## Dematin (Dmtn), Mus musculus

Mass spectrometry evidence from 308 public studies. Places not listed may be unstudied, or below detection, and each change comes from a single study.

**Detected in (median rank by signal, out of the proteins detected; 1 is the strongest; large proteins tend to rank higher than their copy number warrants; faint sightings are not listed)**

- reticulocytes; no. 240 of 2000 (1 study)
- olfactory bulb; no. 360 of 3600 (3 studies, 340 to 870)
- dentate gyrus; no. 440 of 3800 (2 studies, 340 to 540)
- striatum; no. 530 of 4700 (11 studies, middle half 470 to 750)
- frontal cortex; no. 550 of 4200 (3 studies, 260 to 920)
- prefrontal cortex; no. 660 of 5600 (4 studies, 490 to 1100)
- midbrain; no. 660 of 5100 (1 study)
- cerebral cortex; no. 680 of 4500 (15 studies, middle half 540 to 820)
- cultured hippocampal neurons; no. 720 of 4400 (1 study)
- ventral tegmental area; no. 660 of 3200 (1 study)
- corpus callosum; no. 830 of 5100 (2 studies, 730 to 930)
- hippocampus; no. 740 of 4100 (45 studies, middle half 550 to 980)
- kidney tubules; no. 940 of 6100 (2 studies, 760 to 1100)
- dentate gyrus granule cell layer; no. 750 of 3700 (1 study)
- cortex; no. 710 of 3400 (4 studies, 600 to 1600)
- brain; no. 860 of 4700 (46 studies, middle half 670 to 1200)
- hypothalamus; no. 840 of 3900 (9 studies, middle half 730 to 940)
- motor cortex; no. 620 of 2100 (1 study)
- sciatic nerve; no. 1100 of 6700 (4 studies, 380 to 1700)
- hippocampal CA pyramidal cell layer; no. 860 of 3800 (1 study)
- blood basophils; no. 910 of 3700 (1 study)
- aorta; no. 980 of 4200 (2 studies, 690 to 1300)
- thalamus; no. 1400 of 8800 (1 study)
- mixed forebrain culture; no. 920 of 3300 (1 study)
- femur; no. 1300 of 6200 (1 study)
- pelvis; no. 1400 of 6100 (1 study)
- kidney; no. 1400 of 5500 (20 studies, middle half 1200 to 2200)
- spinal cord; no. 1100 of 3400 (4 studies, 540 to 1700)
- hippocampal neurons; no. 1700 of 7300 (2 studies, 1600 to 1800)
- cortico-hippocampal neurons; no. 1200 of 3800 (1 study)
- primary neurons; no. 1900 of 9200 (1 study)
- spleen; no. 1800 of 7800 (8 studies, middle half 1600 to 2200)
- cerebellum; no. 1600 of 5700 (8 studies, middle half 1300 to 2000)
- forebrain excitatory neurons; no. 1500 of 4700 (1 study)
- medial prefrontal cortex; no. 1100 of 2400 (1 study)
- brainstem; no. 1600 of 5000 (2 studies, 1400 to 1800)
- blood myeloid cells; no. 1800 of 6000 (1 study)
- nucleus accumbens; no. 940 of 1700 (4 studies, 480 to 1000)
- caudate putamen; no. 890 of 1500 (1 study)
- forearm bone; no. 1900 of 6400 (1 study)
- brown adipose tissue; no. 1800 of 5300 (6 studies, 1000 to 3500)
- bone marrow; no. 1700 of 4400 (4 studies, 1100 to 2400)
- pluripotent stem cells; no. 2100 of 7000 (1 study)
- visceral adipose tissue; no. 2000 of 6300 (2 studies, 210 to 3800)
- dorsal root ganglion; no. 2300 of 7900 (3 studies, 2200 to 2500)
- gonadal adipose tissue; no. 2100 of 6400 (1 study)
- subcutaneous adipose tissue; no. 2100 of 6200 (2 studies, 400 to 3900)
- cerebral microvessels; no. 1300 of 2300 (1 study)
- cortical neurons; no. 2100 of 5400 (6 studies, 1100 to 3800)
- lens fiber cells; no. 1400 of 2300 (1 study)
- glomerulus; no. 2100 of 5100 (4 studies, 1600 to 3300)
- epididymal white adipose tissue; no. 2400 of 6200 (3 studies, 2000 to 2700)
- calvaria; no. 2100 of 4600 (1 study)
- heart; no. 2200 of 4800 (10 studies, middle half 1600 to 2900)
- adipose tissue; no. 2600 of 6500 (1 study)
- forebrain; no. 2200 of 4700 (2 studies, 510 to 3800)
- lung; no. 2500 of 6000 (16 studies, middle half 1800 to 2900)
- right atrium; no. 2500 of 5500 (2 studies)
- subcutaneous white adipose tissue; no. 2700 of 6100 (3 studies, 1900 to 3700)
- lens; no. 1900 of 3100 (2 studies, 1800 to 2000)
- glomeruli; no. 3500 of 9700 (1 study)
- neuroblastoma tumor; no. 3200 of 8200 (2 studies, 3000 to 3400)
- left atrium; no. 2600 of 5300 (2 studies, 2300 to 2900)
- tendon; no. 2200 of 3600 (1 study)
- right ventricle; no. 2600 of 4900 (3 studies, 620 to 3400)
- embryonic stem cells; no. 2700 of 5100 (16 studies, middle half 2100 to 3100)
- circle of Willis; no. 2500 of 4000 (1 study)
- retina; no. 2700 of 4500 (5 studies, 1800 to 3200)
- neural retina; no. 3300 of 6200 (2 studies, 3200 to 3300)
- liver; no. 3300 of 6400 (18 studies, middle half 2900 to 4300)
- intestinal crypts; no. 2700 of 4100 (1 study)
- CGR8 cells; no. 3500 of 6000 (1 study)
- left ventricle; no. 3200 of 4900 (3 studies, 1100 to 3400)
- posterior presomitic mesoderm; no. 3900 of 7400 (1 study)
- thoracic aorta; no. 4200 of 7900 (1 study)
- small cell lung cancer cells; no. 3700 of 5700 (1 study)
- brain endothelial cells; no. 4200 of 7200 (1 study)
- anterior presomitic mesoderm; no. 4400 of 7500 (1 study)
- large intestine; no. 4500 of 7300 (1 study)
- diaphragm; no. 4200 of 6100 (1 study)
- thymus; no. 4800 of 8000 (1 study)
- somites; no. 4800 of 7500 (1 study)
- mammary xenograft tumor (Homo sapiens with Mus musculus); no. 5400 of 8100 (1 study)
- colon; no. 6000 of 8800 (1 study)

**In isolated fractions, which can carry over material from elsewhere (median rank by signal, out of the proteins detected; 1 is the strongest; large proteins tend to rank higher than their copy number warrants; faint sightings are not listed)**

- kidney, nuclear extract; no. 320 of 7200 (1 study)
- brain, peptide fraction (molecular weight cut-off filtrate); no. 170 of 630 (1 study)
- cerebral cortex, synaptoneurosomes; no. 550 of 5500 (2 studies, 500 to 590)
- cerebral cortex, synaptic fraction; no. 310 of 1700 (1 study)
- brain, synaptoneurosomes; no. 540 of 4300 (1 study)
- spinal cord, insoluble fraction; no. 550 of 3800 (1 study)
- cerebral cortex, cytosol; no. 870 of 8200 (1 study)
- striatum, synaptosomes; no. 870 of 7800 (1 study)
- hippocampus, synaptosomes; no. 670 of 4000 (4 studies, 560 to 1200)
- cortical neuron neurites, neurites; no. 710 of 4500 (1 study)
- hippocampus, cytosol; no. 970 of 7800 (1 study)
- hippocampus, synaptic membranes; no. 600 of 2900 (1 study)
- brown adipose tissue, mitochondria; no. 800 of 4300 (1 study)
- embryonic stem cells, nucleus; no. 1000 of 6700 (1 study)
- cerebral cortex, synaptosomes; no. 1200 of 8100 (1 study)
- frontal cortex, synaptosomes; no. 710 of 2800 (1 study)
- prefrontal cortex, synaptic membranes; no. 860 of 3100 (1 study)
- cortical neuron soma, soma; no. 1200 of 5800 (1 study)
- inferior colliculus, synaptosome-enriched P2 fraction; no. 1300 of 4700 (1 study)
- lung, nuclear extract; no. 1900 of 7400 (1 study)

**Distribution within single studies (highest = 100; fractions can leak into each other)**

- left atrium 100, right atrium 71, right ventricle 56, left ventricle 24
- brain 100, kidney 55, liver 36
- cerebral cortex 100, hippocampus 92, cerebellum 27
- brain 100, kidney 67, liver 37
- brain 100, kidney 78, heart 31, spleen 28, down to small intestine 4
- sciatic nerve 100, dorsal spinal cord 84, dorsal root ganglion 35, paw skin 9
- frontal cortex 100, septum 91, hippocampus 87, striatum 82, down to cerebellum 29

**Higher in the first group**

- 4 weeks vs 1 week of age [brain of C57BL/6J mice]: 2.1× (n=9)
- 4 weeks vs 1 week of age [kidney of C57BL/6J mice]: 2.2× (n=10)
- 14-week-old vs 4-week-old females [sciatic nerve of C57BL/6J mice]: 1.6× (n=3)
- cold (5 °C) vs thermoneutral (30 °C), 3 weeks [subcutaneous white adipose tissue of male C57BL/6J mice]: 1.6× (n=5)

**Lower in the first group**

- adenine-induced chronic kidney disease vs control diet, both vehicle-treated [tibial bone marrow of adult male C57BL/6JCrl mice]: 1.5× (n=5)
- Lamp2a knockout vs wild type [cortex and hippocampus of mouse brain]: 1.6× (n=3)
- NMDA-induced chemical LTD vs untreated [primary cortical neurons cultured from E16.5 C57BL/6 mouse embryos]: 1.4× (n=4)
- CYLD-deficient vs wild-type, day 3 of reprogramming [mouse embryonic fibroblasts and early iPSC colonies during reprogramming with Yamanaka factors]: 1.8× (n=3)
- CYLD-deficient vs wild-type, day 4 of reprogramming [mouse embryonic fibroblasts and early iPSC colonies during reprogramming with Yamanaka factors]: 1.6× (n=3)
- 48 h of epiblast-like cell induction vs untreated [mouse embryonic stem cells (E14TG2a) differentiated towards epiblast-like cells]: 2.9× (n=4)
- 72 h of epiblast-like cell induction vs untreated [mouse embryonic stem cells (E14TG2a) differentiated towards epiblast-like cells]: quantified only in 0 min (n=4)
- serum/LIF steady state vs 2iL ground state [mouse E14Tg2a embryonic stem cells]: 2× (n=3)
- epiblast-like stem cells (72 h) vs 2iL ground state [mouse E14Tg2a embryonic stem cells]: 2.4× (n=3)
- 2iL to serum/LIF for 1 day vs 2iL [mouse E14Tg2a embryonic stem cells]: 1.9× (n=3)
- 2iL to serum/LIF for 3 days vs 2iL [mouse E14Tg2a embryonic stem cells]: quantified only in 2iL ground state (n=3)
- 2iL to serum/LIF for 7 days vs 2iL [mouse E14Tg2a embryonic stem cells]: 1.9× (n=3)
- XO vs XX wild type [female 1.8 XX mouse embryonic stem cells]: 1.9× (n=6)
- cyclopiazonic acid (36 h) vs untreated [cranial motor neurons induced from mouse embryonic stem cells]: 1.6× (n=2)
- 48 h vs 0 h [mouse embryonic stem cell-derived gastruloids]: 4.5× (n=3)
- medium from Atg7 knockout adipocytes vs medium from wild type adipocytes, both on high-fat diet [medium conditioned for 24 h by gonadal white adipose tissue adipocytes from high-fat-diet-fed mice]: 2.2× (n=4)
- wild-type Citrobacter rodentium infection vs uninfected [intestinal epithelial cells isolated from the colon of mice]: 1.8× (n=2)
- unilateral ureteral obstruction vs sham operation [kidney of adult mice]: quantified only in Sham (n=5)
- ischemia-reperfusion injury vs sham, both on control diet [kidney of male mice]: 1.6× (n=3)
- hepatocyte Tsc1 knockout vs wild type [livers of adult female mice after 24 h fasting]: 1.8× (n=4)
- hepatocyte Tsc1 knockout with RagA GTP vs wild type [livers of adult female mice after 24 h fasting]: 2.5× (n=4)
- Nedd4-2 conditional knockout vs control, both on vehicle food [lungs of adult mice with doxycycline-inducible Nedd4-2 deletion in lung epithelial cells and littermate controls]: 1.5× (n=8)
- bleomycin-induced fibrosis at day 28 vs healthy day 0 [lung tissue of mice]: 2.3× (n=4)
- 24 h 2D culture of primary hepatocytes vs whole liver [primary hepatocytes isolated from liver of adult male C57BL/6NTac mice and 2D-cultured vs liver of adult male C57BL/6NTac mice]: quantified only in Liver (n=8)
- 4 weeks vs 1 week of age [spleen of C57BL/6J mice]: 1.6× (n=10)
- R6/2 vs non-carrier, both with astrocyte-targeted ZFP [striatum of mice]: 1.7× (n=3)
- high-fat diet vs control diet [visceral white adipose tissue of adult male C57BL/6 mice]: 1.6× (n=6)

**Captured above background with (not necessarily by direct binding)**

- TH-Cre;Rosa26-TurboID biotinylated-protein pull-down vs wild-type without TurboID [streptavidin pull-downs from brainstem of adult mice]: 6.7× (n=3)
- PSD95 turboID vs no turboID [streptavidin pull-downs of biotinylated proteins from mouse cortical neurons]: 3.1× (n=2)
- Camk2a-TurboID neuron pull-down vs no-TurboID control pull-down [streptavidin pull-downs from cortex of adult mice]: 4.3× (n=3)
- Advillin-Cre TurboID vs Cre-negative control, both given biotin water [streptavidin pull-downs from plantar paw skin of adult mice fed biotin water]: quantified only in TurboID peripheral terminals (n=9)
- PSD-targeted TurboID vs no TurboID [streptavidin pull-downs from somatosensory cortex of Tlx3-Cre mice (layer 5 IT neurons)]: 6.3× (n=2)
- PSD-targeted TurboID vs no TurboID [streptavidin pull-downs from somatosensory cortex of Sim1-Cre mice (layer 5 PT neurons)]: 6× (n=2)

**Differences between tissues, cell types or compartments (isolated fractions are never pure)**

- brain capillary fraction vs whole brain lysate [Mus musculus]: quantified only in whole brain (n=4)
- isolated brain endothelial cells vs full brain tissue [Mus musculus]: 130× lower (n=4)
- cerebellum vs hippocampus, males [Mus musculus synaptic membranes]: 5.8× lower (n=4)
- cerebellum vs frontal cortex [Mus musculus]: 3.5× lower (n=8)
- dorsal spinal cord vs dorsal root ganglia [Mus musculus]: 2.3× higher (n=6)
- kidney vs brain [Mus musculus]: 1.8× lower (n=2)
- kidney vs brain [Mus musculus]: 1.5× lower (n=2)
- kidney vs liver, ZT4 [Mus musculus nuclear extract]: 89× higher (n=3)
- kidney vs liver, ZT7 [Mus musculus nuclear extract]: 39× higher (n=3)
- kidney vs liver, ZT10 [Mus musculus nuclear extract]: 24× higher (n=3)
- left atrium vs left ventricle [heart tissue of mice]: 3.5× higher (n=3)
- liver vs brain [Mus musculus]: 2.8× lower (n=2)
- lung vs liver, ZT7 [Mus musculus nuclear extract]: 5.3× higher (n=3)
- lung vs liver, ZT10 [Mus musculus nuclear extract]: 7.6× higher (n=3)

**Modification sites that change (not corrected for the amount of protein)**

- S11 phosphorylation (Q9WV69): etoposide (0.5 µM, 4 h) vs untreated [mouse embryonic stem cells grown in SILAC medium]: 2.4× lower (n=2)
- S11 phosphorylation (Q9WV69): 4OHT induction of cRAF-ErT2 (2 h) vs non-induced, both with DMSO [Erk1-knockout, Erk2-null mouse embryonic stem cells expressing analogue-sensitive Erk2 Q103A and inducible cRAF-ErT2]: 2.1× higher (n=3)
- S11 phosphorylation (Q9WV69): 1-NM-PP1 vs DMSO pretreatment, both with 4OHT induction [Erk1-knockout, Erk2-null mouse embryonic stem cells expressing analogue-sensitive Erk2 Q103A and inducible cRAF-ErT2]: 2.5× lower (n=3)
- S152 phosphorylation (Q9WV69): 4OHT induction of cRAF-ErT2 (2 h) vs non-induced, both with DMSO [Erk1-knockout, Erk2-null mouse embryonic stem cells expressing analogue-sensitive Erk2 Q103A and inducible cRAF-ErT2]: 2.1× higher (n=3)
- S152 phosphorylation (Q9WV69): 1-NM-PP1 vs DMSO pretreatment, both with 4OHT induction [Erk1-knockout, Erk2-null mouse embryonic stem cells expressing analogue-sensitive Erk2 Q103A and inducible cRAF-ErT2]: 2.1× lower (n=3)
- S152 phosphorylation (Q9WV69): high KCl (56 mM, 5 min) vs low KCl (5.6 mM, 5 min) [cultured hippocampal neurons from mouse embryos (DIV21)]: 2.4× higher (n=4)
- S156 phosphorylation (Q9WV69): insulin (100 nM, 10 min) vs no insulin, in MPQ-treated cells [mouse 3T3-L1 adipocytes differentiated in culture]: 2.7× higher (n=4)
- S156 phosphorylation (Q9WV69): pilocarpine-induced status epilepticus vs mock treatment, both 4 h after, diazepam given to both [hippocampus of adult male C57BL/6N mice]: 1.3× lower (n=4)
- S159 phosphorylation (Q9WV69): dexamethasone vs untreated, both unstimulated [mouse 3T3-L1 adipocytes differentiated in culture]: 1.7× lower (n=4)
- S159 phosphorylation (Q9WV69): 4OHT induction of cRAF-ErT2 (2 h) vs non-induced, both with DMSO [Erk1-knockout, Erk2-null mouse embryonic stem cells expressing analogue-sensitive Erk2 Q103A and inducible cRAF-ErT2]: 3.1× higher (n=3)
- S159 phosphorylation (Q9WV69): 1-NM-PP1 vs DMSO pretreatment, both with 4OHT induction [Erk1-knockout, Erk2-null mouse embryonic stem cells expressing analogue-sensitive Erk2 Q103A and inducible cRAF-ErT2]: 3.1× lower (n=3)
- S22 phosphorylation (Q9WV69): 5 min of epiblast-like cell induction vs untreated [mouse embryonic stem cells (E14TG2a) differentiated towards epiblast-like cells]: 3.7× higher (n=4)
- S22 phosphorylation (Q9WV69): 30 min of epiblast-like cell induction vs untreated [mouse embryonic stem cells (E14TG2a) differentiated towards epiblast-like cells]: 5× higher (n=4)
- S22 phosphorylation (Q9WV69): 1 h of epiblast-like cell induction vs untreated [mouse embryonic stem cells (E14TG2a) differentiated towards epiblast-like cells]: 6.8× higher (n=4)
- S22 phosphorylation (Q9WV69): 6 h of epiblast-like cell induction vs untreated [mouse embryonic stem cells (E14TG2a) differentiated towards epiblast-like cells]: 4.8× higher (n=4)
- S226 phosphorylation (Q9WV69): hepatocyte Lkb1 knockout vs wild type, fasted [liver of adult male fasted mice with inducible hepatocyte-specific Lkb1 deletion or Cre-negative Lkb1 flox littermate controls]: 4.3× lower (n=4)
- S226 phosphorylation (Q9WV69): 450 mOsm/l medium vs 350 mOsm/l control, both at 37 °C [quiescent primary lung fibroblasts from mice, grown to confluence in culture]: 1.4× higher (n=2)
- S26 phosphorylation (Q9WV69): 4OHT induction of cRAF-ErT2 (2 h) vs non-induced, both with DMSO [Erk1-knockout, Erk2-null mouse embryonic stem cells expressing analogue-sensitive Erk2 Q103A and inducible cRAF-ErT2]: 1.6× higher (n=3)
- S28 phosphorylation (Q9WV69): insulin (100 nM, 10 min) vs no insulin, in control cells [mouse 3T3-L1 adipocytes differentiated in culture]: 43× higher (n=6)
- S28 phosphorylation (Q9WV69): insulin (100 nM, 10 min) vs no insulin, in antimycin A-treated cells [mouse 3T3-L1 adipocytes differentiated in culture]: 22× higher (n=4)
- S28 phosphorylation (Q9WV69): dexamethasone vs untreated, both insulin-stimulated [mouse 3T3-L1 adipocytes differentiated in culture]: 3.9× lower (n=4)
- S28 phosphorylation (Q9WV69): TNF vs untreated, both insulin-stimulated [mouse 3T3-L1 adipocytes differentiated in culture]: 2.1× lower (n=4)
- S28 phosphorylation (Q9WV69): antimycin A vs untreated, both insulin-stimulated [mouse 3T3-L1 adipocytes differentiated in culture]: 2.2× lower (n=4)
- S289 phosphorylation (Q9WV69): 72 h of epiblast-like cell induction vs untreated [mouse embryonic stem cells (E14TG2a) differentiated towards epiblast-like cells]: 3.4× lower (n=4)
- S29 phosphorylation (Q9WV69): insulin (100 nM, 10 min) vs no insulin, in control cells [mouse 3T3-L1 adipocytes differentiated in culture]: 14× higher (n=6)
- S29 phosphorylation (Q9WV69): insulin (100 nM, 10 min) vs no insulin, in chronic insulin-treated cells [mouse 3T3-L1 adipocytes differentiated in culture]: 8.7× higher (n=4)
- S29 phosphorylation (Q9WV69): insulin (100 nM, 10 min) vs no insulin, in dexamethasone-treated cells [mouse 3T3-L1 adipocytes differentiated in culture]: 24× higher (n=4)
- S29 phosphorylation (Q9WV69): insulin (100 nM, 10 min) vs no insulin, in TNF-treated cells [mouse 3T3-L1 adipocytes differentiated in culture]: 8.2× higher (n=4); this study has 3 more such comparisons
- S347 phosphorylation (E9Q1G7): Dp1Tyb (three Dyrk1a copies) vs Dp1Tyb with Dyrk1a reduced to two copies [embryonic hearts of E13.5 mice]: 1.5× lower (n=5)
- S383 phosphorylation (Q9WV69): etoposide (0.5 µM, 4 h) vs untreated [mouse embryonic stem cells grown in SILAC medium]: 3.3× lower (n=2)
- S85 phosphorylation (Q9WV69): dexamethasone vs untreated, both insulin-stimulated [mouse 3T3-L1 adipocytes differentiated in culture]: 10× lower (n=4)
- S87 phosphorylation (Q9WV69): insulin (100 nM, 10 min) vs no insulin, in control cells [mouse 3T3-L1 adipocytes differentiated in culture]: 2.2× higher (n=6)
- S87 phosphorylation (Q9WV69): insulin (100 nM, 10 min) vs no insulin, in dexamethasone-treated cells [mouse 3T3-L1 adipocytes differentiated in culture]: 3× higher (n=4)
- S87 phosphorylation (Q9WV69): insulin (100 nM, 10 min) vs no insulin, in TNF-treated cells [mouse 3T3-L1 adipocytes differentiated in culture]: 1.9× higher (n=4)
- S87 phosphorylation (Q9WV69): insulin (100 nM, 10 min) vs no insulin, in MPQ-treated cells [mouse 3T3-L1 adipocytes differentiated in culture]: 2.7× higher (n=4); this study has 3 more such comparisons
- S92 phosphorylation (Q9WV69): high KCl (56 mM, 5 min) vs low KCl (5.6 mM, 5 min) [cultured hippocampal neurons from mouse embryos (DIV21)]: 1.5× higher (n=4)
- T114 phosphorylation (Q9WV69): etoposide (0.5 µM, 4 h) vs untreated [mouse embryonic stem cells grown in SILAC medium]: 7.8× lower (n=2)